Title: MXAN_5307, Bacteriocin-protection protein in Myxococcus xanthus [Q1D1L5]

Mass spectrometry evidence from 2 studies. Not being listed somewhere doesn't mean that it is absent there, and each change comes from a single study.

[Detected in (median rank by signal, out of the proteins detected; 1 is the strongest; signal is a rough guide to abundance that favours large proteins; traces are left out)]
• cultured cells | rank 2500 of 4500 (2 studies, 2100 to 2900)

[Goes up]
• exponentially growing suspension cultures of Myxococcus xanthus DK1622 in CTT medium; ddiA deletion vs wild type: 1.5x (n=4)

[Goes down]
• exponentially growing suspension cultures of Myxococcus xanthus DK1622 in CTT medium; mitomycin C (5 h) vs untreated: 1.7x (n=4)